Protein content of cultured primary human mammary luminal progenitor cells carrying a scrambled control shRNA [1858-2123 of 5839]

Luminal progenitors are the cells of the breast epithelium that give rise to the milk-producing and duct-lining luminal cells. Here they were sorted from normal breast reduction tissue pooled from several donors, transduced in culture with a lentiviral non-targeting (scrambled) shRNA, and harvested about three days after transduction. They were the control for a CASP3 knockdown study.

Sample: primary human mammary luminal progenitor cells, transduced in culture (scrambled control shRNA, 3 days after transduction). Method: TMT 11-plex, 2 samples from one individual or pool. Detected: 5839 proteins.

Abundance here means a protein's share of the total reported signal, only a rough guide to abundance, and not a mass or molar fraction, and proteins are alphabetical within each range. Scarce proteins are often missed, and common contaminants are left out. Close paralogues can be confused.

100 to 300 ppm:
gene,protein
AARS2,"Alanine--tRNA ligase, mitochondrial"
ANK3,Ankyrin-3
AP1M1,AP-1 complex subunit mu-1
B2M,Beta-2-microglobulin
B4GALT1,"Beta-1,4-galactosyltransferase 1"
BCLAF1,Bcl-2-associated transcription factor 1
CHAMP1,Chromosome alignment-maintaining phosphoprotein 1
COPS6,COP9 signalosome complex subunit 6
CORO7,Coronin-7
CSK,Tyrosine-protein kinase CSK
CTBP2,C-terminal-binding protein 2
CUL4A,Cullin-4A
CUTA,Protein CutA
DENR,Density-regulated protein
DHFR,Dihydrofolate reductase
DHX16,Pre-mRNA-splicing factor ATP-dependent RNA helicase DHX16
DIAPH3,Protein diaphanous homolog 3
DIS3,Exosome complex exonuclease RRP44
DNAJC11,DnaJ homolog subfamily C member 11
DYNLL1,"Dynein light chain 1, cytoplasmic"
ELAC2,Zinc phosphodiesterase ELAC protein 2
ELOA,Elongin-A
FAF1,FAS-associated factor 1
FAM136A,Protein FAM136A
FERMT1,Fermitin family homolog 1
GEMIN5,Gem-associated protein 5
GPATCH8,G patch domain-containing protein 8
GPX1,Glutathione peroxidase 1
GPX4,Phospholipid hydroperoxide glutathione peroxidase GPX4
GTF2B,Transcription initiation factor IIB
ITPA,Inosine triphosphate pyrophosphatase
KDM1A,Lysine-specific histone demethylase 1A
KLC4,Kinesin light chain 4
LMCD1,LIM and cysteine-rich domains protein 1
MACROH2A2,Core histone macro-H2A.2
MEAK7,MTOR-associated protein MEAK7
MRPL24,Large ribosomal subunit protein uL24m
MRPS23,Small ribosomal subunit protein mS23
NCOR2,Nuclear receptor corepressor 2
NDUFA12,NADH dehydrogenase [ubiquinone] 1 alpha subcomplex subunit 12
NDUFA5,NADH dehydrogenase [ubiquinone] 1 alpha subcomplex subunit 5
NIPSNAP2,Protein NipSnap homolog 2
NUDCD3,NudC domain-containing protein 3
OCIAD1,OCIA domain-containing protein 1
OGFR,Opioid growth factor receptor
PLRG1,Pleiotropic regulator 1
PPIE,Peptidyl-prolyl cis-trans isomerase E
PPIH,Peptidyl-prolyl cis-trans isomerase H
PPP1R10,Serine/threonine-protein phosphatase 1 regulatory subunit 10
PRKAA1,5'-AMP-activated protein kinase catalytic subunit alpha-1
PROSER2,Proline and serine-rich protein 2
PSMF1,Proteasome inhibitor PI31 subunit
PTCD3,Small ribosomal subunit protein mS39
PTGES2,Prostaglandin E synthase 2
RAB18,Ras-related protein Rab-18
RAC1,Ras-related C3 botulinum toxin substrate 1
RB1,Retinoblastoma-associated protein
RBM17,Splicing factor 45
RBM34,RNA-binding protein 34
RFC1,Replication factor C subunit 1
RNF214,RING finger protein 214
RPE,Ribulose-phosphate 3-epimerase
RPN2,Dolichyl-diphosphooligosaccharide--protein glycosyltransferase subunit 2
SLFN5,Schlafen family member 5
SLIRP,"SRA stem-loop-interacting RNA-binding protein, mitochondrial"
SRA1,Steroid receptor RNA activator 1
STAM2,Signal transducing adapter molecule 2
STRN,Striatin
SUMO2,Small ubiquitin-related modifier 2
TIPRL,TIP41-like protein
TNS3,Tensin-3
TRMT6,tRNA (adenine(58)-N(1))-methyltransferase non-catalytic subunit TRM6
TUBA1C,Tubulin alpha-1C chain
UBE2I,SUMO-conjugating enzyme UBC9
USP47,Ubiquitin carboxyl-terminal hydrolase 47
VPS28,Vacuolar protein sorting-associated protein 28 homolog
WASL,Actin nucleation-promoting factor WASL
YES1,Tyrosine-protein kinase Yes
YY1,Transcriptional repressor protein YY1

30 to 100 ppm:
gene,protein name
AASDHPPT,L-aminoadipate-semialdehyde dehydrogenase-phosphopantetheinyl transferase
AASS,"Alpha-aminoadipic semialdehyde synthase, mitochondrial"
ABRACL,Costars family protein ABRACL
ACADSB,"Short/branched chain specific acyl-CoA dehydrogenase, mitochondrial"
ACBD3,Golgi resident protein GCP60
ACP1,Low molecular weight phosphotyrosine protein phosphatase
AGK,"Acylglycerol kinase, mitochondrial"
AJUBA,LIM domain-containing protein ajuba
ALCAM,CD166 antigen
ALDH16A1,Aldehyde dehydrogenase family 16 member A1
ALDH3A2,Aldehyde dehydrogenase family 3 member A2
APMAP,Adipocyte plasma membrane-associated protein
ARFIP1,Arfaptin-1
ARHGEF12,Rho guanine nucleotide exchange factor 12
ARMC6,Armadillo repeat-containing protein 6
ASAP1,"Arf-GAP with SH3 domain, ANK repeat and PH domain-containing protein 1"
ATP5F1D,"ATP synthase F(1) complex subunit delta, mitochondrial"
ATP6V1C1,V-type proton ATPase subunit C 1
ATP6V1H,V-type proton ATPase subunit H
BCL10,B-cell lymphoma/leukemia 10
BPGM,Bisphosphoglycerate mutase
CALCOCO2,Calcium-binding and coiled-coil domain-containing protein 2
CAMK2D,Calcium/calmodulin-dependent protein kinase type II subunit delta
CD2BP2,CD2 antigen cytoplasmic tail-binding protein 2
CDK5RAP3,CDK5 regulatory subunit-associated protein 3
CDKN2A,Cyclin-dependent kinase inhibitor 2A
CEMIP2,Cell surface hyaluronidase CEMIP2
CFDP1,Craniofacial development protein 1
CGAS,Cyclic GMP-AMP synthase
CHMP4A,Charged multivesicular body protein 4a
CKMT1A,"Creatine kinase U-type, mitochondrial"
COX6C,Cytochrome c oxidase subunit 6C
CPSF2,Cleavage and polyadenylation specificity factor subunit 2
CPSF3,Cleavage and polyadenylation specificity factor subunit 3
CPT2,"Carnitine O-palmitoyltransferase 2, mitochondrial"
CRYZL1,Quinone oxidoreductase-like protein 1
CSRP2,Cysteine and glycine-rich protein 2
DIDO1,Death-inducer obliterator 1
DIS3L2,DIS3-like exonuclease 2
DLG1,Disks large homolog 1
DOCK9,Dedicator of cytokinesis protein 9
DPP9,Dipeptidyl peptidase 9
DRG2,Developmentally-regulated GTP-binding protein 2
ECHDC1,Ethylmalonyl-CoA decarboxylase
EEF1E1,Eukaryotic translation elongation factor 1 epsilon-1
EGFR,Epidermal growth factor receptor
EHBP1L1,EH domain-binding protein 1-like protein 1
EIF2B2,Translation initiation factor eIF2B subunit beta
EIF4A2,Eukaryotic initiation factor 4A-II
EIF4EBP1,Eukaryotic translation initiation factor 4E-binding protein 1
ELOC,Elongin-C
EMC2,ER membrane protein complex subunit 2
EMC8,ER membrane protein complex subunit 8
EML2,Echinoderm microtubule-associated protein-like 2
EPN1,Epsin-1
EPS8L1,Epidermal growth factor receptor kinase substrate 8-like protein 1
FDXR,"NADPH:adrenodoxin oxidoreductase, mitochondrial"
FTSJ3,pre-rRNA 2'-O-ribose RNA methyltransferase FTSJ3
GAA,Lysosomal alpha-glucosidase
GATB,"Glutamyl-tRNA(Gln) amidotransferase subunit B, mitochondrial"
GCDH,"Glutaryl-CoA dehydrogenase, mitochondrial"
GMFB,Glia maturation factor beta
GNPDA1,Glucosamine-6-phosphate deaminase 1
GPKOW,G-patch domain and KOW motifs-containing protein
GTF2E2,Transcription initiation factor IIE subunit beta
H1-1,Histone H1.1
HIBCH,"3-hydroxyisobutyryl-CoA hydrolase, mitochondrial"
HLA-C,"HLA class I histocompatibility antigen, C alpha chain"
HSPBP1,Hsp70-binding protein 1
HYPK,Huntingtin-interacting protein K
IFT74,Intraflagellar transport protein 74 homolog
ITPRID2,Protein ITPRID2
ITSN2,Intersectin-2
JUNB,Transcription factor JunB
KIFBP,KIF-binding protein
LAMB1,Laminin subunit beta-1
LAMB2,Laminin subunit beta-2
LAMP1,Lysosome-associated membrane glycoprotein 1
LARP7,La-related protein 7
LARS2,"Leucine--tRNA ligase, mitochondrial"
LCMT1,Leucine carboxyl methyltransferase 1
LRRC40,Leucine-rich repeat-containing protein 40
LSM14B,Protein LSM14 homolog B
LSS,Lanosterol synthase
LYPLA1,Acyl-protein thioesterase 1
M6PR,Cation-dependent mannose-6-phosphate receptor
MAGOH,Protein mago nashi homolog
MAP4K5,Mitogen-activated protein kinase kinase kinase kinase 5
MAPRE2,Microtubule-associated protein RP/EB family member 2
ME2,"NAD-dependent malic enzyme, mitochondrial"
MRPL12,Large ribosomal subunit protein bL12m
MRPL17,Large ribosomal subunit protein bL17m
MRPL37,Large ribosomal subunit protein mL37
MRPL39,Large ribosomal subunit protein mL39
MRPL40,Large ribosomal subunit protein mL40
MRPL47,Large ribosomal subunit protein uL29m
MRTO4,mRNA turnover protein 4 homolog
MTA1,Metastasis-associated protein MTA1
MTOR,Serine/threonine-protein kinase mTOR
NAE1,NEDD8-activating enzyme E1 regulatory subunit
NAXE,NAD(P)H-hydrate epimerase
NCKAP1,Nck-associated protein 1
NDC80,Kinetochore protein NDC80 homolog
NDUFA10,"NADH dehydrogenase [ubiquinone] 1 alpha subcomplex subunit 10, mitochondrial"
NDUFA2,NADH dehydrogenase [ubiquinone] 1 alpha subcomplex subunit 2
NDUFA6,NADH dehydrogenase [ubiquinone] 1 alpha subcomplex subunit 6
NDUFB10,NADH dehydrogenase [ubiquinone] 1 beta subcomplex subunit 10
NECTIN2,Nectin-2
NEDD1,Protein NEDD1
NEDD4L,E3 ubiquitin-protein ligase NEDD4-like
NIBAN1,Protein Niban 1
NME1,Nucleoside diphosphate kinase A
NOSIP,Nitric oxide synthase-interacting protein
NUDCD2,NudC domain-containing protein 2
NUDT9,"ADP-ribose pyrophosphatase, mitochondrial"
NUP35,Nucleoporin NUP35
NUP62,Nuclear pore glycoprotein p62
NUTF2,Nuclear transport factor 2
OTUD4,OTU domain-containing protein 4
PABPN1,Polyadenylate-binding protein 2
PAK4,Serine/threonine-protein kinase PAK 4
PARD3,Partitioning defective 3 homolog
PATJ,InaD-like protein
PDCD10,Programmed cell death protein 10
PDLIM2,PDZ and LIM domain protein 2
PES1,Pescadillo homolog
PEX14,Peroxisomal membrane protein PEX14
PFKM,"ATP-dependent 6-phosphofructokinase, muscle type"
PMPCA,Mitochondrial-processing peptidase subunit alpha
PPAT,Amidophosphoribosyltransferase
PPM1B,Protein phosphatase 1B
PPP1R14B,Protein phosphatase 1 regulatory subunit 14B
PPP1R21,Protein phosphatase 1 regulatory subunit 21
PPP6R3,Serine/threonine-protein phosphatase 6 regulatory subunit 3
PSMB3,Proteasome subunit beta type-3
PSMB8,Proteasome subunit beta type-8
PSMD5,26S proteasome non-ATPase regulatory subunit 5
PXDN,Peroxidasin homolog
PYCARD,Apoptosis-associated speck-like protein containing a CARD
PYCR2,Pyrroline-5-carboxylate reductase 2
QDPR,Dihydropteridine reductase
RAB11FIP5,Rab11 family-interacting protein 5
RAB13,Ras-related protein Rab-13
RABEP2,Rab GTPase-binding effector protein 2
RBM15,RNA-binding protein 15
RBPJ,Recombining binding protein suppressor of hairless
RBPMS,RNA-binding protein with multiple splicing
RDH11,Retinol dehydrogenase 11
REPS1,RalBP1-associated Eps domain-containing protein 1
RIGI,Antiviral innate immune response receptor RIG-I
RIPK1,Receptor-interacting serine/threonine-protein kinase 1
RIPK2,Receptor-interacting serine/threonine-protein kinase 2
RMDN1,Regulator of microtubule dynamics protein 1
RPF2,Ribosome production factor 2 homolog
RPRD1B,Regulation of nuclear pre-mRNA domain-containing protein 1B
RRP1,Ribosomal RNA processing protein 1 homolog A
SAMM50,Sorting and assembly machinery component 50 homolog
SGPL1,Sphingosine-1-phosphate lyase 1
SMARCA1,SWI/SNF-related matrix-associated actin-dependent regulator of chromatin subfamily A member 1
SMNDC1,Survival of motor neuron-related-splicing factor 30
SNAP23,Synaptosomal-associated protein 23
SPAG1,Sperm-associated antigen 1
SPART,Spartin
SRM,Spermidine synthase
SUMF2,Inactive C-alpha-formylglycine-generating enzyme 2
TBC1D4,TBC1 domain family member 4
TBCE,Tubulin-specific chaperone E
THYN1,Thymocyte nuclear protein 1
TNRC6B,Trinucleotide repeat-containing gene 6B protein
TRA2B,Transformer-2 protein homolog beta
TRAF2,TNF receptor-associated factor 2
TRIO,Triple functional domain protein
TRIP13,Pachytene checkpoint protein 2 homolog
UBR7,Putative E3 ubiquitin-protein ligase UBR7
UHRF1,E3 ubiquitin-protein ligase UHRF1
USP9X,Ubiquitin carboxyl-terminal hydrolase 9X
VCPIP1,Deubiquitinating protein VCPIP1
VPS37B,Vacuolar protein sorting-associated protein 37B
VPS45,Vacuolar protein sorting-associated protein 45
VPS4A,Vacuolar protein sorting-associated protein 4A
VTA1,Vacuolar protein sorting-associated protein VTA1 homolog
WDR43,WD repeat-containing protein 43
WDR82,WD repeat-containing protein 82
WTAP,Pre-mRNA-splicing regulator WTAP
XPO5,Exportin-5
ZC3H7B,Zinc finger CCCH domain-containing protein 7B
ZMPSTE24,CAAX prenyl protease 1 homolog